Trypanosoma brucei Tb927.6.2790 – L-threonine 3-dehydrogenase

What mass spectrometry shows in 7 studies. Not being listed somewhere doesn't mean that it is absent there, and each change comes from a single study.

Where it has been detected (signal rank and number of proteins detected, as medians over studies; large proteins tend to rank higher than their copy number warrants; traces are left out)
* cultured cells	rank 130 of 3700 (4 studies, 76 to 210)
* bloodstream form	rank 230 of 3900 (1 study)

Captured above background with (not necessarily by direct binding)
* eYFP-MVP1 pull-down vs untagged parental control, Triton X-100 low salt — anti-GFP pull-downs from procyclic-form Trypanosoma brucei brucei cells — 2.8x (n=3)
* TbVPS23 pull-down vs untagged control pull-down — anti-GFP pull-downs from cryomilled Trypanosoma brucei cells — 4.8x (n=2)